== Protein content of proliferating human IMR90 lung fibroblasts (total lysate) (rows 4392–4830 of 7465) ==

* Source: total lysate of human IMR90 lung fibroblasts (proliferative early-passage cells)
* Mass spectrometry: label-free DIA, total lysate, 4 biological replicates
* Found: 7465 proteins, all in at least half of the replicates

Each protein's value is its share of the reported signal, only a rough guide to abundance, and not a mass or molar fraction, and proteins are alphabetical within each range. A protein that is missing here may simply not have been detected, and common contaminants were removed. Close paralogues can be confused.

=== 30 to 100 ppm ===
* A0A1W2PRB8 Cofactor required for Sp1 transcriptional activation subunit 6
* AAR2 Protein AAR2 homolog
* AASS Alpha-aminoadipic semialdehyde synthase, mitochondrial
* ACBD5 Acyl-CoA-binding domain-containing protein 5
* ACOT11 Acyl-coenzyme A thioesterase 11
* ACOT2 Acyl-coenzyme A thioesterase 2, mitochondrial
* ACOX3 Peroxisomal acyl-coenzyme A oxidase 3
* ACSS2 Acetyl-coenzyme A synthetase, cytoplasmic
* ADAMTS2 A disintegrin and metalloproteinase with thrombospondin motifs 2
* ADNP Activity-dependent neuroprotector homeobox protein
* AFG2A ATPase family gene 2 protein homolog A
* AGL Glycogen debranching enzyme
* AGO1 Protein argonaute-1
* AGPAT3 1-acyl-sn-glycerol-3-phosphate acyltransferase gamma
* AGPAT5 1-acyl-sn-glycerol-3-phosphate acyltransferase epsilon
* AKAP8L A-kinase anchor protein 8-like
* ALG9 Alpha-1,2-mannosyltransferase ALG9
* AMFR E3 ubiquitin-protein ligase AMFR
* ANGEL2 Protein angel homolog 2
* ANKRD28 Serine/threonine-protein phosphatase 6 regulatory ankyrin repeat subunit A
* ANKRD50 Ankyrin repeat domain-containing protein 50
* ANKRD52 Serine/threonine-protein phosphatase 6 regulatory ankyrin repeat subunit C
* ANKS1A Ankyrin repeat and SAM domain-containing protein 1A
* ANLN Anillin
* AP1G2 AP-1 complex subunit gamma-like 2
* AP3M2 AP-3 complex subunit mu-2
* AP4M1 AP-4 complex subunit mu-1
* APCDD1L Protein APCDD1-like
* APH1B Gamma-secretase subunit APH-1B
* AQR RNA helicase aquarius
* ARAP1 Arf-GAP with Rho-GAP domain, ANK repeat and PH domain-containing protein 1
* ARHGEF40 Rho guanine nucleotide exchange factor 40
* ARHGEF7 Rho guanine nucleotide exchange factor (GEF) 7, isoform CRA_f
* ARID5B AT-rich interactive domain-containing protein 5B
* ARIH2 E3 ubiquitin-protein ligase ARIH2
* ARMC10 Armadillo repeat-containing protein 10
* ARMH3 Armadillo-like helical domain-containing protein 3
* ASB1 Ankyrin repeat and SOCS box protein 1
* ASH1L Histone-lysine N-methyltransferase ASH1L
* ASMTL Probable bifunctional dTTP/UTP pyrophosphatase/methyltransferase protein
* ATG13 Autophagy-related protein 13
* ATG16L1 Autophagy-related protein 16-1
* ATP11A Phospholipid-transporting ATPase IH
* ATP13A3 Polyamine-transporting ATPase 13A3
* ATP6V1F V-type proton ATPase subunit F
* ATP7A Copper-transporting ATPase 1
* ATPAF1 ATP synthase mitochondrial F1 complex assembly factor 1
* AVEN Cell death regulator Aven
* BAG1 BAG family molecular chaperone regulator 1
* BCL10 B-cell lymphoma/leukemia 10
* BCR Breakpoint cluster region protein
* BICC1 Protein bicaudal C homolog 1
* BMP2K BMP-2-inducible protein kinase
* BMPR2 Bone morphogenetic protein receptor type-2
* BNC2 Zinc finger protein basonuclin-2
* BRAP BRCA1-associated protein
* CA12 Carbonic anhydrase 12
* CACUL1 CDK2-associated and cullin domain-containing protein 1
* CADM1 Cell adhesion molecule 1
* CC2D1A Coiled-coil and C2 domain-containing protein 1A
* CC2D1B Coiled-coil and C2 domain-containing protein 1B
* CCDC50 Coiled-coil domain-containing protein 50
* CD274 Programmed cell death 1 ligand 1
* CD2AP CD2-associated protein
* CDC27 Cell division cycle protein 27 homolog
* CDC42BPA Serine/threonine-protein kinase MRCK alpha
* CDCP1 CUB domain-containing protein 1
* CDK16 Cyclin-dependent kinase 16
* CDV3 Protein CDV3 homolog
* CDYL Chromodomain Y-like protein
* CEBPZ CCAAT/enhancer-binding protein zeta
* CHKA Choline kinase alpha
* CHSY1 Chondroitin sulfate synthase 1
* CLCC1 Chloride channel CLIC-like protein 1
* CLN6 Ceroid-lipofuscinosis neuronal protein 6
* CNPY3 Protein canopy homolog 3
* COG2 Conserved oligomeric Golgi complex subunit 2
* COQ8B Atypical kinase COQ8B, mitochondrial
* COX7C Cytochrome c oxidase subunit 7C, mitochondrial
* CPSF3 Cleavage and polyadenylation specificity factor subunit 3
* CRLF3 Cytokine receptor-like factor 3
* CTU2 Cytoplasmic tRNA 2-thiolation protein 2
* CUL7 Cullin-7
* CYP20A1 Cytochrome P450 20A1
* CYTH2 Cytohesin-2
* D2HGDH D-2-hydroxyglutarate dehydrogenase, mitochondrial
* DDX20 Probable ATP-dependent RNA helicase DDX20
* DDX51 ATP-dependent RNA helicase DDX51
* DDX59 Probable ATP-dependent RNA helicase DDX59
* DENND4C DENN domain-containing protein 4C
* DENR Density-regulated protein
* DGKQ Diacylglycerol kinase theta
* DHPS Deoxyhypusine synthase
* DHRS7B Dehydrogenase/reductase SDR family member 7B
* DHX29 ATP-dependent RNA helicase DHX29
* DHX36 ATP-dependent DNA/RNA helicase DHX36
* DHX38 Pre-mRNA-splicing factor ATP-dependent RNA helicase PRP16
* DIDO1 Death-inducer obliterator 1
* DIP2C Disco-interacting protein 2 homolog C
* DMAP1 DNA methyltransferase 1-associated protein 1
* DNAAF10 Dynein axonemal assembly factor 10
* DNAJA3 DnaJ homolog subfamily A member 3, mitochondrial
* DNAJB14 DnaJ homolog subfamily B member 14
* DNAJC16 DnaJ homolog subfamily C member 16
* DNAJC21 DnaJ homolog subfamily C member 21
* DNAJC30 DnaJ homolog subfamily C member 30, mitochondrial
* DNAL1 Dynein axonemal light chain 1
* DNMBP Dynamin-binding protein
* DOCK10 Dedicator of cytokinesis protein 10
* DOCK5 Dedicator of cytokinesis protein 5
* DOP1B Protein DOP1B
* DPCD Protein DPCD
* DYNC2I2 Cytoplasmic dynein 2 intermediate chain 2
* E2F3 Transcription factor E2F3
* EBAG9 Receptor-binding cancer antigen expressed on SiSo cells
* EED Polycomb protein EED
* EFEMP2 EGF-containing fibulin-like extracellular matrix protein 2
* EHD3 EH domain-containing protein 3
* EHHADH Peroxisomal bifunctional enzyme
* EIPR1 EARP and GARP complex-interacting protein 1
* ELP6 Elongator complex protein 6
* EMC3 ER membrane protein complex subunit 3
* ENTPD6 Ectonucleoside triphosphate diphosphohydrolase 6
* EPS15L1 Epidermal growth factor receptor substrate 15-like 1
* ERBIN Erbin
* ERC1 ELKS/Rab6-interacting/CAST family member 1
* ERF ETS domain-containing transcription factor ERF
* EXT1 Exostosin-1
* EXT2 Exostosin-2
* EXTL2 Exostosin-like 2
* FADS1 Acyl-CoA (8-3)-desaturase
* FASTKD5 FAST kinase domain-containing protein 5, mitochondrial
* FCGRT IgG receptor FcRn large subunit p51
* FER Tyrosine-protein kinase Fer
* FGD3 FYVE, RhoGEF and PH domain-containing protein 3
* FKBP15 FK506-binding protein 15
* FKBP5 Peptidyl-prolyl cis-trans isomerase FKBP5
* GALNT1 Polypeptide N-acetylgalactosaminyltransferase 1
* GALNT6 Polypeptide N-acetylgalactosaminyltransferase 6
* GALT Galactose-1-phosphate uridylyltransferase
* GATAD1 GATA zinc finger domain-containing protein 1
* GCC1 GRIP and coiled-coil domain-containing protein 1
* GID8 Glucose-induced degradation protein 8 homolog
* GINS3 DNA replication complex GINS protein PSF3
* GLA Alpha-galactosidase A
* GMPR GMP reductase 1
* GNA14 Guanine nucleotide-binding protein subunit alpha-14
* GOLGA4 Golgin subfamily A member 4
* GOLM1 Golgi membrane protein 1
* GPC6 Glypican-6
* GSDMD Gasdermin-D
* GTPBP2 GTP-binding protein 2
* GUSB Beta-glucuronidase
* HAUS2 HAUS augmin-like complex subunit 2
* HAUS4 HAUS augmin-like complex subunit 4
* HAUS6 HAUS augmin-like complex subunit 6
* HDAC3 Histone deacetylase 3
* HMG20A High mobility group protein 20A
* HPS3 BLOC-2 complex member HPS3
* HTATSF1 17S U2 SnRNP complex component HTATSF1
* HYCC1 Hyccin
* HYI Putative hydroxypyruvate isomerase
* HYPK Huntingtin-interacting protein K
* ICMT Protein-S-isoprenylcysteine O-methyltransferase
* IFI35 Interferon-induced 35 kDa protein
* IKBKB Inhibitor of nuclear factor kappa-B kinase subunit beta
* INPP5F Phosphatidylinositide phosphatase SAC2
* INTS10 Integrator complex subunit 10
* INTS14 Integrator complex subunit 14
* INTS3 Integrator complex subunit 3
* INTS6 Integrator complex subunit 6
* INTS7 Integrator complex subunit 7
* IRAK1 Interleukin-1 receptor-associated kinase 1
* ITFG1 T-cell immunomodulatory protein
* ITFG2 KICSTOR complex protein ITFG2
* ITGA11 Integrin alpha-11
* ITGB5 Integrin beta-5
* JMJD6 Bifunctional arginine demethylase and lysyl-hydroxylase JMJD6
* KCNMA1 Calcium-activated potassium channel subunit alpha-1
* KDM3B Lysine-specific demethylase 3B
* KIF16B Kinesin-like protein KIF16B
* KLHL42 Kelch-like protein 42
* KNTC1 Kinetochore-associated protein 1
* KYAT1 Kynurenine--oxoglutarate transaminase 1
* LAMA1 Laminin subunit alpha-1
* LARP6 La-related protein 6
* LCOR Ligand-dependent corepressor
* LDLRAP1 Low density lipoprotein receptor adapter protein 1
* LHFPL2 LHFPL tetraspan subfamily member 2 protein
* LPCAT4 Lysophospholipid acyltransferase LPCAT4
* LPGAT1 Acyl-CoA:lysophosphatidylglycerol acyltransferase 1
* LRBA Lipopolysaccharide-responsive and beige-like anchor protein
* LRCH3 DISP complex protein LRCH3
* LRCH4 Leucine-rich repeat and calponin homology domain-containing protein 4
* LRP8 Low-density lipoprotein receptor-related protein 8
* LRSAM1 E3 ubiquitin-protein ligase LRSAM1
* LUZP1 Leucine zipper protein 1
* MALSU1 Mitochondrial assembly of ribosomal large subunit protein 1
* MAN1A2 Mannosyl-oligosaccharide 1,2-alpha-mannosidase IB
* MAN1C1 Mannosyl-oligosaccharide 1,2-alpha-mannosidase IC
* MAN2C1 Alpha-mannosidase 2C1
* MANBA Beta-mannosidase
* MAPK9 Mitogen-activated protein kinase 9
* MAPKAP1 Target of rapamycin complex 2 subunit MAPKAP1
* MAPRE3 Microtubule-associated protein RP/EB family member 3
* MARCHF6 E3 ubiquitin-protein ligase MARCHF6
* MCL1 Induced myeloid leukemia cell differentiation protein Mcl-1
* MED18 Mediator of RNA polymerase II transcription subunit 18
* MEN1 Menin
* MFSD12 Major facilitator superfamily domain-containing protein 12
* MICAL3 [F-actin]-monooxygenase MICAL3
* MIER1 Mesoderm induction early response protein 1
* MIOS GATOR2 complex protein MIOS
* MMGT1 ER membrane protein complex subunit 5
* MMP2 72 kDa type IV collagenase
* MORC2 ATPase MORC2
* MOSPD2 Motile sperm domain-containing protein 2
* MPDZ Multiple PDZ domain protein
* MPHOSPH6 M-phase phosphoprotein 6
* MPHOSPH8 M-phase phosphoprotein 8
* MRPS11 Small ribosomal subunit protein uS11m
* MSANTD2 Myb/SANT DNA binding domain containing 2
* MSL3 MSL complex subunit 3
* MSRB3 Methionine-R-sulfoxide reductase B3
* MT-CO3 Cytochrome c oxidase subunit 3
* MTERF3 Transcription termination factor 3, mitochondrial
* MTFR1L Mitochondrial fission regulator 1-like
* MTM1 Myotubularin
* MTMR10 Myotubularin-related protein 10
* MYL6B Myosin light chain 6B
* NAA20 N-alpha-acetyltransferase 20
* NAA35 N-alpha-acetyltransferase 35, NatC auxiliary subunit
* NAT1 Arylamine N-acetyltransferase 1
* NAXD ATP-dependent (S)-NAD(P)H-hydrate dehydratase
* NBAS NBAS subunit of NRZ tethering complex
* NCK1 SH2/SH3 adapter protein NCK1
* NDUFAF6 NADH dehydrogenase (ubiquinone) complex I, assembly factor 6
* NDUFAF7 Protein arginine methyltransferase NDUFAF7, mitochondrial
* NDUFS6 NADH dehydrogenase [ubiquinone] iron-sulfur protein 6, mitochondrial
* NGDN Neuroguidin
* NHLRC3 NHL repeat-containing protein 3
* NOA1 Nitric oxide-associated protein 1
* NOCT Nocturnin
* NOM1 Nucleolar MIF4G domain-containing protein 1
* NRBP2 Nuclear receptor-binding protein 2
* NSMCE3 Non-structural maintenance of chromosomes element 3 homolog
* NUBP1 Cytosolic Fe-S cluster assembly factor NUBP1
* NVL Nuclear valosin-containing protein-like
* OCRL Inositol polyphosphate 5-phosphatase OCRL
* ODR4 Protein odr-4 homolog
* ORAI2 Protein orai-2
* OTUD4 OTU domain-containing protein 4
* PAK1IP1 p21-activated protein kinase-interacting protein 1
* PALS1 Protein PALS1
* PANK3 Pantothenate kinase 3
* PAPOLA Poly(A) polymerase alpha
* PARL Presenilin-associated rhomboid-like protein, mitochondrial
* PAWR PRKC apoptosis WT1 regulator protein
* PCBD1 Pterin-4-alpha-carbinolamine dehydratase
* PCCA Propionyl-CoA carboxylase alpha chain, mitochondrial
* PCDH7 Protocadherin 7
* PDE1C Dual specificity calcium/calmodulin-dependent 3',5'-cyclic nucleotide phosphodiesterase 1C
* PDS5B Sister chromatid cohesion protein PDS5 homolog B
* PEX14 Peroxisomal membrane protein PEX14
* PGK2 Phosphoglycerate kinase 2
* PHIP PH-interacting protein
* PHLDA1 Pleckstrin homology-like domain family A member 1
* PIK3C2A Phosphatidylinositol 4-phosphate 3-kinase C2 domain-containing subunit alpha
* PIP5K1A Phosphatidylinositol 4-phosphate 5-kinase type-1 alpha
* PISD Phosphatidylserine decarboxylase proenzyme, mitochondrial
* PITHD1 PITH domain-containing protein 1
* PKN1 Serine/threonine-protein kinase N1
* PM20D2 Xaa-Arg dipeptidase
* PNPO Pyridoxine-5'-phosphate oxidase
* POLE DNA polymerase epsilon catalytic subunit A
* POLR2D DNA-directed RNA polymerase II subunit RPB4
* POLR3C DNA-directed RNA polymerase III subunit RPC3
* POP1 Ribonucleases P/MRP protein subunit POP1
* PPP1R14A Protein phosphatase 1 regulatory subunit 14A
* PPP2R5A Serine/threonine-protein phosphatase 2A 56 kDa regulatory subunit alpha isoform
* PPP6R1 Serine/threonine-protein phosphatase 6 regulatory subunit 1
* PRIM1 DNA primase small subunit
* PRKAB1 5'-AMP-activated protein kinase subunit beta-1
* PRKACA cAMP-dependent protein kinase catalytic subunit alpha
* PRKACB cAMP-dependent protein kinase catalytic subunit beta
* PRKAR2B cAMP-dependent protein kinase type II-beta regulatory subunit
* PRKD2 Serine/threonine-protein kinase D2
* PRSS12 Neurotrypsin
* PSME3IP1 PSME3-interacting protein
* PTDSS2 Phosphatidylserine synthase 2
* PTOV1 Prostate tumor-overexpressed gene 1 protein
* PUS7L Pseudouridylate synthase PUS7L
* PXK PX domain-containing protein kinase-like protein
* QRICH1 Transcriptional regulator QRICH1
* RAD50 DNA repair protein RAD50
* RAD51 DNA repair protein RAD51 homolog 1
* RANBP6 Ran-binding protein 6
* RANBP9 Ran-binding protein 9
* RB1 Retinoblastoma-associated protein
* RBBP6 E3 ubiquitin-protein ligase RBBP6
* RBCK1 RanBP-type and C3HC4-type zinc finger-containing protein 1
* RBFA Putative ribosome-binding factor A, mitochondrial
* RBM19 Probable RNA-binding protein 19
* RBM27 RNA-binding protein 27
* RBM34 RNA-binding protein 34
* RBM5 RNA-binding protein 5
* RELCH RAB11-binding protein RELCH
* REXO4 RNA exonuclease 4
* RLF Zinc finger protein Rlf
* RNF14 E3 ubiquitin-protein ligase RNF14
* RNF213 E3 ubiquitin-protein ligase RNF213
* ROCK1 Rho-associated protein kinase 1
* RPL29 Large ribosomal subunit protein eL29
* RRAGA Ras-related GTP-binding protein A
* RSRC2 Arginine/serine-rich coiled-coil protein 2
* RXRA Retinoic acid receptor RXR-alpha
* SAAL1 Protein SAAL1
* SAC3D1 SAC3 domain-containing protein 1
* SAFB Scaffold attachment factor B1
* SART1 U4/U6.U5 tri-snRNP-associated protein 1
* SBF1 Myotubularin-related protein 5
* SCARB1 Scavenger receptor class B member 1
* SCYL2 SCY1-like protein 2
* SEC14L1 SEC14-like protein 1
* SET Protein SET
* SFSWAP Splicing factor, suppressor of white-apricot homolog
* SGK3 Serine/threonine-protein kinase Sgk3
* SH2B1 SH2B adapter protein 1
* SHARPIN Sharpin
* SHCBP1 SHC SH2 domain-binding protein 1
* SHROOM2 Protein Shroom2
* SIAE Sialate O-acetylesterase
* SIL1 Nucleotide exchange factor SIL1
* SIN3A Paired amphipathic helix protein Sin3a
* SLC19A1 Reduced folate transporter
* SLC25A30 Kidney mitochondrial carrier protein 1
* SLC25A40 Mitochondrial glutathione transporter SLC25A40
* SLC25A44 Solute carrier family 25 member 44
* SLC26A2 Sulfate transporter
* SLC27A3 Long-chain fatty acid transport protein 3
* SLC2A6 Solute carrier family 2, facilitated glucose transporter member 6
* SLC30A9 Proton-coupled zinc antiporter SLC30A9, mitochondrial
* SLC35B1 Solute carrier family 35 member B1
* SLC35C2 Solute carrier family 35 member C2
* SLC35D1 Nucleotide sugar transporter SLC35D1
* SLC7A14 Solute carrier family 7 member 14
* SLC9A8 Sodium/hydrogen exchanger 8
* SLIT2 Slit homolog 2 protein
* SLK STE20-like serine/threonine-protein kinase
* SLTM SAFB-like transcription modulator
* SMARCA4 SMARCA4 isoform 2
* SMARCB1 SWI/SNF-related matrix-associated actin-dependent regulator of chromatin subfamily B member 1
* SMARCC1 SWI/SNF complex subunit SMARCC1
* SMARCC2 SWI/SNF complex subunit SMARCC2
* SMARCD2 SWI/SNF-related matrix-associated actin-dependent regulator of chromatin subfamily D member 2
* SMIM20 Small integral membrane protein 20
* SMPD1 Sphingomyelin phosphodiesterase
* SMYD2 N-lysine methyltransferase SMYD2
* SNX30 Sorting nexin-30
* SORBS3 Vinexin
* SPATS2 Spermatogenesis-associated serine-rich protein 2
* SPC25 Kinetochore protein Spc25
* SPG21 Maspardin
* SPPL2A Signal peptide peptidase-like 2A
* SPTY2D1 Protein SPT2 homolog
* STARD13 StAR-related lipid transfer protein 13
* STK11IP Serine/threonine-protein kinase 11-interacting protein
* STRADA STE20-related kinase adapter protein alpha
* STXBP4 Syntaxin-binding protein 4
* SULF1 Extracellular sulfatase Sulf-1
* SUPV3L1 ATP-dependent RNA helicase SUPV3L1, mitochondrial
* SYNM Synemin
* TANGO2 Transport and Golgi organization protein 2 homolog
* TAOK1 Serine/threonine-protein kinase TAO1
* TBC1D1 TBC1 domain family member 1
* TBC1D10A TBC1 domain family member 10A
* TCF25 Ribosome quality control complex subunit TCF25
* TCP11L1 T-complex protein 11-like protein 1
* THADA tRNA (32-2'-O)-methyltransferase regulator THADA
* THRAP3 Thyroid hormone receptor-associated protein 3
* TKFC Triokinase/FMN cyclase
* TLN2 Talin-2
* TMEM68 DGAT1/2-independent enzyme synthesizing storage lipids
* TMLHE Trimethyllysine dioxygenase, mitochondrial
* TMPPE Transmembrane protein with metallophosphoesterase domain
* TMT1A Thiol S-methyltransferase TMT1A
* TNKS1BP1 182 kDa tankyrase-1-binding protein
* TNS1 Tensin-1
* TNS2 Tensin-2
* TPST1 Protein-tyrosine sulfotransferase 1
* TRABD TraB domain-containing protein
* TRAF5 TNF receptor-associated factor 5
* TRAPPC12 Trafficking protein particle complex subunit 12
* TRAPPC2L Trafficking protein particle complex subunit 2-like protein
* TRIM33 E3 ubiquitin-protein ligase TRIM33
* TRIM56 E3 ubiquitin-protein ligase TRIM56
* TRMT5 tRNA (guanine(37)-N(1))-methyltransferase
* TRMU Mitochondrial tRNA-specific 2-thiouridylase 1
* TTI2 TELO2-interacting protein 2
* TULP3 Tubby-related protein 3
* TXLNG Gamma-taxilin
* TXNDC15 Thioredoxin domain-containing protein 15
* TYMP Thymidine phosphorylase
* UBAP1 Ubiquitin-associated protein 1
* UBAP2 Ubiquitin-associated protein 2
* UBE2Q1 Ubiquitin-conjugating enzyme E2 Q1
* UBL3 Ubiquitin-like protein 3
* URB2 Unhealthy ribosome biogenesis protein 2 homolog
* USP11 Ubiquitin carboxyl-terminal hydrolase 11
* USP24 Ubiquitin carboxyl-terminal hydrolase 24
* USP4 Ubiquitin carboxyl-terminal hydrolase 4
* UTP23 rRNA-processing protein UTP23 homolog
* UXS1 UDP-glucuronic acid decarboxylase 1
* VAMP2 Vesicle-associated membrane protein 2
* VAMP4 Vesicle-associated membrane protein 4
* VANGL1 Vang-like protein 1
* VARS2 Valine--tRNA ligase, mitochondrial
* VMA22 Vacuolar ATPase assembly protein VMA22
* VRK1 Serine/threonine-protein kinase VRK1
* WBP11 WW domain-binding protein 11
* WDHD1 WD repeat and HMG-box DNA-binding protein 1
* WDR37 WD repeat-containing protein 37
* WIPI1 WD repeat domain phosphoinositide-interacting protein 1
* WNK1 Serine/threonine-protein kinase WNK1
* WWP2 NEDD4-like E3 ubiquitin-protein ligase WWP2
* XYLT1 Xylosyltransferase 1
* YES1 Tyrosine-protein kinase Yes
* YTHDC1 YTH domain-containing family protein
* ZC3H13 Zinc finger CCCH domain-containing protein 13
* ZC3H7B Zinc finger CCCH domain-containing protein 7B
* ZC3HC1 Zinc finger C3HC-type protein 1
* ZDHHC2 Palmitoyltransferase ZDHHC2
* ZFYVE1 Zinc finger FYVE domain-containing protein 1
* ZMAT2 Zinc finger matrin-type protein 2
* ZNF526 Zinc finger protein 526
* ZNF592 Zinc finger protein 592
* ZNF687 Zinc finger protein 687
* ZWINT Outer kinetochore KNL1 complex subunit ZWINT
* ZYG11B Protein zyg-11 homolog B